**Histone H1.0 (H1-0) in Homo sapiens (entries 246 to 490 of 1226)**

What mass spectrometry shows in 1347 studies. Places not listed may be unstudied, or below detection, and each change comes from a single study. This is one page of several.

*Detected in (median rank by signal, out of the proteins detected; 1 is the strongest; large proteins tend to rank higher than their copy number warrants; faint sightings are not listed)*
AC16 cells — #640 of 6500 (2 studies, 550 to 740)
Capan-2 cells — #480 of 3600 (2 studies, 170 to 790)
muscle-tendon tissue — #440 of 3000 (1 study)
NCI-H929 cells — #740 of 8500 (1 study)
iPSC-derived neural cells — #740 of 8300 (1 study)
PEO1 cells — #640 of 6300 (1 study)
MelJuSo cells — #580 of 5000 (2 studies, 310 to 840)
SW620 cells — #660 of 6700 (4 studies, 220 to 930)
Huh7 xenograft tumor (Homo sapiens with Mus musculus) — #540 of 4400 (1 study)
spinal cord — #230 of 820 (1 study)
iPSC-derived cardiomyocytes — #630 of 6000 (7 studies, 140 to 3000)
inner foreskin — #200 of 580 (1 study)
kidney cortex — #560 of 4600 (2 studies, 550 to 580)
fibroblastic foci — #370 of 2000 (2 studies, 130 to 620)
primary hepatocytes — #590 of 4900 (3 studies, 300 to 1100)
amniotic fluid cells — #440 of 2700 (1 study)
peripheral blood leukemia cells — #640 of 5600 (3 studies, 580 to 1100)
cardiac endothelial cells — #780 of 8400 (1 study)
OE33 cells — #580 of 4600 (2 studies, 240 to 920)
OVCAR-3 cells — #740 of 7300 (3 studies, 710 to 1000)
testicular peritubular cells — #440 of 2600 (2 studies, 330 to 540)
liver — #590 of 4700 (20 studies, middle half 390 to 860)
HFF-1 cells (Homo sapiens with Human betaherpesvirus 5) — #620 of 5100 (1 study)
N/TERT-1 keratinocytes — #720 of 6900 (1 study)
Caco-2 cells (Homo sapiens with Severe acute respiratory syndrome coronavirus 2) — #620 of 5100 (4 studies, 340 to 1700)
PSN1 cells — #820 of 8900 (1 study)
uterine fluid — #430 of 2400 (1 study)
Ishikawa cells — #640 of 5400 (2 studies, 480 to 810)
HEL cells — #650 of 5500 (1 study)
cerebral organoids — #650 of 5400 (9 studies, middle half 350 to 690)
HaCaT cells — #420 of 2300 (10 studies, middle half 320 to 820)
midbrain organoids — #710 of 6300 (1 study)
intestine — #420 of 2200 (1 study)
chorionic villus — #240 of 680 (1 study)
MCF7 cells — #580 of 4000 (35 studies, middle half 350 to 1100)
uterosacral ligament — #270 of 870 (1 study)
Huh7 cells — #760 of 6900 (13 studies, middle half 470 to 1700)
HUVEC — #800 of 7500 (4 studies, 380 to 2000)
cancer cell lines — #770 of 6900 (2 studies, 370 to 1200)
skeletal muscle — #430 of 2100 (16 studies, middle half 320 to 660)
aortic valve — #580 of 3800 (1 study)
luminal progenitor cells — #720 of 5800 (1 study)
Calu-3 cells — #810 of 7400 (2 studies, 710 to 910)
skeletal muscle fibers — #440 of 2200 (7 studies, 320 to 690)
A375R cells — #710 of 5600 (1 study)
substantia nigra — #550 of 3400 (2 studies, 360 to 740)
brain endothelial cells — #880 of 8500 (1 study)
NP/inner annulus fibrosus — #300 of 990 (1 study)
CD4+CCR6+ T cells — #680 of 5000 (1 study)
SW480 and SW620 cells — #580 of 3700 (1 study)
subcutaneous adipose tissue — #540 of 3100 (4 studies, 170 to 2500)
SET-2 cells — #740 of 5900 (1 study)
KM12SM cells — #800 of 6700 (1 study)
appendix — #440 of 2000 (1 study)
HCT116 cells — #700 of 5100 (34 studies, middle half 400 to 1100)
SiHa cells (Homo sapiens with Human papillomavirus type 16) — #610 of 3900 (1 study)
MDA-MB-231-LM2 cells — #730 of 5600 (1 study)
NCI-H2030 cells — #740 of 5600 (2 studies, 470 to 1000)
inner annulus fibrosus — #310 of 970 (1 study)
monocyte-derived macrophages — #650 of 4300 (7 studies, 210 to 2300)
liver endothelial cells — #910 of 8400 (1 study)
brainstem organoids — #540 of 3000 (1 study)
myotubes — #600 of 3700 (2 studies, 320 to 880)
A375 cells — #750 of 5600 (14 studies, middle half 560 to 1200)
THP-1 macrophages — #630 of 4000 (10 studies, middle half 590 to 760)
A431 cells — #900 of 7900 (3 studies, 530 to 970)
ileum — #600 of 3500 (1 study)
sputum — #450 of 1900 (2 studies, 320 to 570)
HGEK-16 gingival keratinocytes (Homo sapiens with Aggregatibacter actinomycetemcomitans) — #580 of 3300 (1 study)
frontal cortex — #610 of 3700 (3 studies, 290 to 930)
epithelium overlying fibroblastic foci — #510 of 2500 (1 study)
HaCaT cells (Homo sapiens with Human alphaherpesvirus 1) — #770 of 5800 (1 study)
iPSC-derived neurons — #840 of 6800 (6 studies, 130 to 3100)
left ventricle — #760 of 5000 (5 studies, 440 to 1500)
monocytes (Homo sapiens with Zika virus) — #580 of 2800 (1 study)
MKL-1 cells (Homo sapiens with Merkel cell polyomavirus) — #680 of 3900 (1 study)
mural thrombus — #450 of 1700 (1 study)
glomerulus — #440 of 1600 (6 studies, 200 to 740)
endometrium — #680 of 4000 (1 study)
SK-N-SH cells (Homo sapiens with Japanese encephalitis virus) — #610 of 3200 (1 study)
esophageal epithelium — #540 of 2500 (1 study)
intervertebral disc (Homo sapiens with Mycobacterium tuberculosis) — #410 of 1400 (1 study)
dentate gyrus — #760 of 4900 (1 study)
SK-N-BE(2) cells (Homo sapiens with Human alphaherpesvirus 3) — #830 of 5600 (1 study)
BLM cells — #970 of 7700 (1 study)
OKF6/TERT1 cells — #710 of 4100 (1 study)
CD3+ T cells — #620 of 3100 (1 study)
liver microtissues — #400 of 1300 (1 study)
frontal lobe — #600 of 3000 (1 study)
T47D cells — #760 of 4700 (6 studies, 420 to 1000)
Ewing sarcoma xenograft tumors (Homo sapiens with Mus musculus) — #840 of 5600 (1 study)
mitral valve — #480 of 1900 (2 studies, 270 to 700)
THP-1 cells — #770 of 4600 (16 studies, middle half 510 to 1500)
heart — #590 of 2800 (5 studies, 160 to 950)
endothelial colony forming cells — #1000 of 8300 (1 study)
sonicate fluid — #490 of 1900 (2 studies, 420 to 570)
Panc 10.05 cells — #840 of 5500 (1 study)
carotid atherosclerotic plaque — #630 of 3000 (2 studies, 230 to 1000)
colon mucosa — #700 of 3700 (4 studies, 370 to 1300)
nucleus pulposus — #330 of 830 (1 study)
upper respiratory tract swabs (Homo sapiens with Severe acute respiratory syndrome coronavirus 2) — #400 of 1200 (1 study)
mammary gland — #350 of 950 (1 study)
BeWo b30 cells — #730 of 4000 (1 study)
SK-N-SH cells — #660 of 3300 (1 study)
Calu-3 cells (Homo sapiens with Severe acute respiratory syndrome coronavirus 2) — #990 of 7400 (4 studies, 300 to 1900)
tonsil — #690 of 3600 (2 studies, 560 to 830)
BT-20 cells — #900 of 6000 (2 studies, 810 to 990)
astrocytes (Homo sapiens with Human immunodeficiency virus 1 with Severe acute respiratory syndrome coronavirus 2) — #870 of 5600 (1 study)
HPAC cells — #750 of 4100 (2 studies, 440 to 1100)
vertebral bone — #220 of 360 (1 study)
CuFi-5 cells — #710 of 3700 (1 study)
SU.86.86 cells — #1000 of 7900 (1 study)
induced regulatory T cells — #700 of 3500 (1 study)
PC-3 and PC-3M cells — #610 of 2600 (1 study)
SK-N-SH cells (Homo sapiens with Severe acute respiratory syndrome coronavirus 2) — #810 of 4600 (1 study)
H1975 cells — #650 of 3000 (1 study)
BJ-5ta cells — #950 of 6400 (1 study)
coronary artery — #360 of 880 (1 study)
AGS cells — #870 of 5300 (3 studies, 340 to 1200)
iPSC-derived midbrain dopaminergic neurons — #980 of 6800 (2 studies, 190 to 1800)
HGEK-16 gingival keratinocytes (Homo sapiens with Aggregatibacter aphrophilus) — #690 of 3300 (1 study)
A549-ACE2 cells (Homo sapiens with Severe acute respiratory syndrome-related coronavirus) — #900 of 5700 (1 study)
adrenal medulla — #590 of 2400 (1 study)
saliva — #420 of 1200 (1 study)
H4 neuroglioma cells — #710 of 3500 (1 study)
MDA-MB-231 cells — #780 of 4100 (38 studies, middle half 390 to 1000)
thymus — #670 of 3100 (1 study)
occipital cortex — #750 of 3800 (1 study)
cultured cancer cells — #1100 of 8300 (1 study)
293T cells (Homo sapiens with Severe acute respiratory syndrome coronavirus 2) — #1100 of 7600 (1 study)
nasal mucosa — #600 of 2400 (2 studies, 310 to 890)
liver spheroids — #740 of 3600 (2 studies, 700 to 780)
visceral adipose tissue — #580 of 2300 (3 studies, 260 to 860)
Huh7 cells (Homo sapiens with Severe acute respiratory syndrome coronavirus 2) — #940 of 5900 (2 studies, 670 to 1200)
decidua — #540 of 1900 (1 study)
Burkitt lymphoma tumor — #860 of 4900 (1 study)
bone marrow plasma cells — #870 of 4900 (2 studies, 160 to 1600)
HGEK-16 gingival keratinocytes — #690 of 3100 (1 study)
LNCaP-abl cells — #540 of 1900 (1 study)
mature monocyte-derived dendritic cells (Homo sapiens with human herpesvirus 2) — #780 of 3800 (1 study)
HT-1080 cells — #900 of 5000 (5 studies, 250 to 1900)
hepatocyte spheroids — #720 of 3200 (3 studies, 400 to 1100)
chorionic villi — #430 of 1100 (2 studies, 300 to 560)
astrocytes (Homo sapiens with Severe acute respiratory syndrome coronavirus 2) — #960 of 5600 (1 study)
T24 cells — #1100 of 7700 (2 studies, 760 to 1500)
seminal vesicle — #550 of 1800 (1 study)
Huh7 cells (Homo sapiens with MERS coronavirus) — #1100 of 6900 (1 study)
SK-N-SH cells (Homo sapiens with West Nile virus) — #730 of 3200 (1 study)
synovial fibroblasts — #830 of 4100 (2 studies, 470 to 1200)
cervix — #280 of 460 (1 study)
granulosa cells — #820 of 4000 (4 studies, 270 to 2200)
RH36 cells — #850 of 4300 (1 study)
bone marrow leukemic blasts — #610 of 2200 (1 study)
Panc-1 cells — #1000 of 5900 (6 studies, 900 to 2200)
TIG-3 cells — #1100 of 6700 (1 study)
MEG-01 cells — #1100 of 7300 (2 studies, 470 to 1800)
dermal microvascular endothelial cells — #1100 of 6700 (2 studies, 570 to 1600)
medulla oblongata — #710 of 2900 (1 study)
neuroblastoma cells — #520 of 1600 (3 studies, 160 to 1700)
maternal-fetal contact region — #470 of 1200 (1 study)
pancreatic cancer cells — #1000 of 5900 (2 studies, 480 to 1600)
blood outgrowth endothelial cells — #1200 of 8300 (1 study)
gingival crevicular fluid (Homo sapiens with microbial community) — #680 of 2500 (1 study)
SW1463 cells — #1300 of 8600 (1 study)
THP-1 cells (Homo sapiens with Semliki Forest virus) — #980 of 4900 (1 study)
induced neurons — #1100 of 6700 (4 studies, 60 to 2000)
bronchoalveolar lavage fluid — #950 of 4600 (1 study)
A549 cells (Homo sapiens with Influenza A virus) — #1200 of 7100 (4 studies, 800 to 2400)
prostate tumor xenograft — #540 of 1500 (1 study)
peripheral blood mononuclear cells — #1100 of 6100 (4 studies, 360 to 1600)
kidney — #750 of 2700 (10 studies, middle half 340 to 1200)
pericytes (Homo sapiens with Human immunodeficiency virus 1 with Severe acute respiratory syndrome coronavirus 2) — #1200 of 6500 (1 study)
A549 cells — #1100 of 6300 (28 studies, middle half 730 to 1800)
LX-2 cells — #1200 of 7300 (2 studies, 670 to 1800)
pericytes (Homo sapiens with Severe acute respiratory syndrome coronavirus 2) — #1200 of 6500 (1 study)
medulloblastoma — #1300 of 7700 (2 studies, 200 to 2300)
mesenchymal stem cells — #1200 of 6300 (3 studies, 420 to 2200)
intracellular in epithelial cells (Pseudomonas aeruginosa with Homo sapiens) — #950 of 4200 (1 study)
AsPC-1 cells — #920 of 4000 (3 studies, 460 to 1400)
astrocytes — #930 of 4000 (2 studies, 640 to 1200)
umbilical vein endothelial cells — #890 of 3600 (4 studies, 560 to 1300)
WI-38 cells — #740 of 2500 (1 study)
diffuse intrinsic pontine glioma cells — #760 of 2600 (1 study)
HLE-B3 cells — #1000 of 4600 (1 study)
intervertebral disc — #560 of 1400 (1 study)
LM3 cells — #1100 of 5300 (1 study)
HGEK-16 gingival keratinocytes (Homo sapiens with Aggregatibacter aphrophilus with Aggregatibacter actinomycetemcomitans) — #860 of 3300 (1 study)
skin dermal-epidermal junction — #460 of 920 (1 study)
femoral artery — #910 of 3600 (1 study)
tubulointerstitium — #540 of 1300 (1 study)
monocytes — #820 of 2900 (4 studies, 690 to 920)
dermal fibroblasts — #1100 of 5300 (10 studies, middle half 820 to 1400)
dermal lymphatic endothelial cells — #1000 of 4600 (1 study)
anus — #780 of 2600 (1 study)
prefrontal cortex — #1100 of 5000 (2 studies, 990 to 1200)
H441 cells — #1300 of 7600 (3 studies, 550 to 1800)
type 1 skeletal muscle fibers — #670 of 1900 (1 study)
bone marrow mesenchymal stromal cells — #1100 of 4800 (2 studies, 960 to 1200)
MCF7 and T47D cells — #1300 of 7400 (1 study)
parietal cortex — #950 of 3700 (1 study)
fibroblasts — #1200 of 5700 (6 studies, 120 to 2200)
AC16 cells (Homo sapiens with Severe acute respiratory syndrome coronavirus 2) — #1000 of 4400 (1 study)
MFM223 and MDA-MB-231 cells — #1300 of 6900 (1 study)
dorsolateral prefrontal cortex — #840 of 2800 (1 study)
hCMEC/D3 cells — #1200 of 5500 (2 studies, 880 to 1500)
intestinal epithelial cell monolayers — #1200 of 5500 (1 study)
T-ALL cells — #1100 of 4800 (2 studies, 870 to 1300)
skin-derived mast cells — #1000 of 4100 (1 study)
BPH1 cells — #640 of 1600 (1 study)
pancreatic stellate cells — #820 of 2600 (2 studies, 560 to 1100)
dental plaque (microbial community with Homo sapiens) — #800 of 2500 (1 study)
type 2 skeletal muscle fibers — #710 of 1900 (1 study)
ocular surface — #650 of 1600 (1 study)
skin fibroblasts — #1000 of 4100 (7 studies, 290 to 1900)
iPSC-derived macrophages — #1100 of 4500 (4 studies, 440 to 2200)
293T cells — #1200 of 5400 (2 studies, 1100 to 1400)
liver sinusoidal endothelial cells — #1400 of 6800 (1 study)
HFFF-TERT fibroblasts — #1400 of 6900 (2 studies, 1200 to 1600)
SUM159PT cells — #1200 of 5600 (4 studies, 770 to 1600)
KM12L4a cells — #1300 of 5600 (1 study)
HSMM-C3 cells — #1100 of 4100 (1 study)
T cells — #1000 of 3900 (4 studies, 360 to 3000)
IMR-90 cells — #1500 of 7500 (1 study)
proximal tubular epithelial cells — #1400 of 6400 (1 study)
aortic endothelial cells — #1300 of 6100 (2 studies, 1100 to 1600)
brown adipocytes — #940 of 3100 (1 study)
colorectal tumor — #1100 of 4000 (5 studies, 380 to 1200)
MDA-MB-415 cells — #1100 of 4000 (1 study)
CaOV3 cells — #1200 of 5000 (1 study)
MDA-MB-468 cells — #1300 of 5600 (5 studies, 990 to 2400)
premotor cortex — #1000 of 3700 (1 study)
temporal cortex — #1300 of 5300 (1 study)
2102Ep cells — #980 of 3200 (1 study)
keratinocytes — #1100 of 4300 (3 studies, 510 to 2500)
Huh1 cells — #1300 of 5900 (2 studies, 560 to 2100)
pericytes — #1400 of 6500 (1 study)
placenta barrier model — #1500 of 7000 (1 study)
hippocampus — #1100 of 4100 (2 studies, 840 to 1400)
Huh7 cells (Homo sapiens with Poliovirus) — #740 of 1800 (1 study)
placenta — #700 of 1600 (3 studies, 130 to 760)
fibroblasts (Homo sapiens with human cytomegalovirus) — #1400 of 6600 (1 study)
SNU-C5 cells (Homo sapiens with Escherichia coli) — #1700 of 9100 (1 study)
HPAF-II cells — #1100 of 3800 (2 studies, 350 to 1900)
iPSC-derived microglia — #1200 of 4800 (4 studies, 770 to 1700)
coronary artery smooth muscle cells — #1100 of 3600 (2 studies, 1000 to 1100)